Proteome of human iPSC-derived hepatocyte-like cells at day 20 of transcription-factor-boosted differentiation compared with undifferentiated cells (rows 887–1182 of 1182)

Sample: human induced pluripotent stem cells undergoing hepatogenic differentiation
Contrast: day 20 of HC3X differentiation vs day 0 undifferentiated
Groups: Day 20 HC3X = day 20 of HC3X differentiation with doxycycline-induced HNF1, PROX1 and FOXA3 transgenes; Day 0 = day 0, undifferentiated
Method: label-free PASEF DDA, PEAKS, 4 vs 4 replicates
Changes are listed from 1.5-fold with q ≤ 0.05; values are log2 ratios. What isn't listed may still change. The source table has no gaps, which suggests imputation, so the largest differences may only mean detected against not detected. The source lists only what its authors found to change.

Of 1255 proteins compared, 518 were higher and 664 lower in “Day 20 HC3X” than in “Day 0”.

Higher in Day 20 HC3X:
Gene,Log2 fold change
NPEPPS,+0.8
NDUFS8,+0.8
NDUFS2,+0.8
DAG1,+0.8
PIP4K2C,+0.8
A8KA83,+0.8
NRAS,+0.8
DCTN2,+0.8
RER1,+0.8
HSD17B10,+0.8
SEC13,+0.8
TMED10,+0.8
PPIB,+0.8
GMPPB,+0.8
HSPA5,+0.8
VPS35,+0.8
GMDS,+0.8
CRK,+0.8
B4DS79,+0.8
UBXN4,+0.8
B2R659,+0.8
VAPB,+0.8
RAB2A,+0.8
MAN2A1,+0.8
MTDH,+0.8
GCLC,+0.8
RPN2,+0.8
CGN,+0.8
CNPY2,+0.8
UFL1,+0.7
SYAP1,+0.7
EPCAM,+0.7
PRKCSH,+0.7
KPNA3,+0.7
DNAJB11,+0.7
CPNE1,+0.7
UQCRH,+0.7
AP3M1,+0.7
RAB21,+0.7
ITGB1,+0.7
LANCL1,+0.7
ALDH9A1,+0.7
RPN1,+0.7
YES1,+0.7
LRBA,+0.7
ARCN1,+0.7
LAP3,+0.7
ATP1A1,+0.7
CALR,+0.7
ACBD3,+0.7
COPB1,+0.7
ERP29,+0.7
NDUFA10,+0.7
IGF2BP2,+0.7
COPE,+0.7
SPINT1,+0.7
S100A11,+0.7
SEC24D,+0.7
AP2M1,+0.7
CTNNA1,+0.6
TMT1A,+0.6
RAB23,+0.6
TPD52L2,+0.6
ATP13A1,+0.6
PDCD6,+0.6
CALU,+0.6
SDF4,+0.6
LPP,+0.6
ARL8A,+0.6
IMPA1,+0.6
GOLGA2,+0.6
RAB18,+0.6
NDUFB7,+0.6
GMPPA,+0.6
CAPZA2,+0.6

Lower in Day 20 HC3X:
Gene,Log2 fold change
FUBP3,-1.2
SMAP,-1.2
EEF2,-1.2
RPS7,-1.2
TIAL1,-1.2
NUP155,-1.2
RPL21,-1.2
VBP1,-1.2
ERH,-1.2
PPP5C,-1.2
SRSF2,-1.2
MARS1,-1.2
HSP90AA1,-1.2
SWAP70,-1.2
XRCC6,-1.2
RPS3A,-1.2
LSR,-1.2
CCT7,-1.2
AP1S2,-1.2
RPL6,-1.2
H1-5,-1.2
RANBP2,-1.1
KPNB1,-1.1
SNRNP70,-1.1
NCDN,-1.1
GARS1,-1.1
ZNF638,-1.1
DNAJA1,-1.1
CUL1,-1.1
A8K7N0,-1.1
PPP6R3,-1.1
PFDN5,-1.1
ELOA,-1.1
SRSF9,-1.1
CD81,-1.1
PAK1,-1.1
PFDN2,-1.1
MYG1,-1.1
GSPT1,-1.1
HNRNPH3,-1.1
RPA3,-1.1
PFDN4,-1.1
EIF2S2,-1.1
MAP1S,-1.1
EIF2S1,-1.1
EIF4H,-1.1
PAFAH1B3,-1.1
P3H1,-1.1
AIMP2,-1.1
RTN3,-1.1
RPL29,-1.1
HNRNPA2B1,-1.1
SRSF7,-1.1
PPP1CC,-1.1
CRTAP,-1.1
DAZAP1,-1.1
FAM50A,-1.1
SART1,-1.1
STRAP,-1.1
NRDC,-1.1
RPL9,-1.1
ZFR,-1.1
YTHDC1,-1.1
UBE2I,-1.1
ALYREF,-1.0
XRCC1,-1.0
NUP54,-1.0
HTATSF1,-1.0
EMD,-1.0
ELP2,-1.0
PABPC4,-1.0
CDC37,-1.0
NAE1,-1.0
EPRS1,-1.0
SQSTM1,-1.0
TKT,-1.0
YWHAH,-1.0
RPL8,-1.0
RPLP0,-1.0
DDX19A,-1.0
RPL19,-1.0
RBM14,-1.0
PPT1,-1.0
PXN,-1.0
BAG2,-1.0
THUMPD1,-1.0
USP9X,-1.0
SRSF10,-1.0
CSNK2A2,-1.0
DARS1,-1.0
SH3GL1,-1.0
HNRNPK,-1.0
CENPV,-1.0
EIF2AK2,-1.0
ELAVL1,-1.0
TXNL1,-1.0
STIP1,-1.0
FNBP1L,-1.0
RPL22,-1.0
UGP2,-1.0
NUP205,-1.0
HNRNPD,-1.0
RPL14,-0.9
TNPO1,-0.9
DNAJB1,-0.9
THOP1,-0.9
TNKS1BP1,-0.9
RBX1,-0.9
LSM2,-0.9
PRPF4,-0.9
PBDC1,-0.9
THOC2,-0.9
RAB5A,-0.9
RAN,-0.9
EWSR1,-0.9
TAF15,-0.9
TRA2A,-0.9
DDX17,-0.9
FDFT1,-0.9
NIF3L1,-0.9
CARM1,-0.9
BCLAF1,-0.9
TIMM13,-0.9
NUP62,-0.9
UMPS,-0.9
PPP1R8,-0.9
FASN,-0.9
TUBB,-0.9
IGF2BP3,-0.9
AGFG1,-0.9
PSMA5,-0.9
COPS7B,-0.9
ARPP19,-0.8
COPS3,-0.8
RANGAP1,-0.8
DYNLT1,-0.8
FAM136A,-0.8
CNOT1,-0.8
SUB1,-0.8
PRKDC,-0.8
H2AC6,-0.8
PRPSAP1,-0.8
DKFZp686A1765,-0.8
LUC7L2,-0.8
CUL3,-0.8
RARS1,-0.8
NUP43,-0.8
DFFA,-0.8
RTRAF,-0.8
H1-2,-0.8
ARFGEF1,-0.8
UPF1,-0.8
UBFD1,-0.8
MIF,-0.8
TPR,-0.8
TBCE,-0.8
A8K6X3,-0.8
THRAP3,-0.8
GGCT,-0.8
A8K6Q8,-0.8
TOMM34,-0.8
HARS1,-0.8
UBE2Z,-0.8
RPS6KA1,-0.8
CPSF7,-0.8
AARS1,-0.8
ETF1,-0.7
ENAH,-0.7
SRP54,-0.7
PSMD8,-0.7
ARFIP1,-0.7
ADRM1,-0.7
PPP4C,-0.7
PALS2,-0.7
RCC1,-0.7
ATG4B,-0.7
ITPA,-0.7
SRP68,-0.7
NUDT5,-0.7
KHSRP,-0.7
B7ZB83,-0.7
A0A1U9X972,-0.7
SRP19,-0.7
SPTLC1,-0.7
IDE,-0.7
PEX19,-0.7
MYADM,-0.7
FIP1L1,-0.7
RPS27A,-0.7
SEC63,-0.7
PFN1,-0.7
OLA1,-0.7
COPS8,-0.7
COPS5,-0.7
PSMB5,-0.7
RNF114,-0.7
PSPC1,-0.7
NUP88,-0.7
GSK3A,-0.7
UBA3,-0.7
TSN,-0.7
HNRNPR,-0.6
PPIL1,-0.6
DYNLL1,-0.6
RAD50,-0.6
TIMM23B,-0.6
ASH2L,-0.6
SNAP23,-0.6
hCG_2002731,-0.6
C1QBP,-0.6
NUDT16L1,-0.6
PSMB6,-0.6
ARID3A,-0.6
MRPL50,-0.6
PPIH,-0.6
DTYMK,-0.6
PSMC6,-0.6
DDX1,-0.6
PSMD4,-0.6
AIMP1,-0.6
TSNAX,-0.6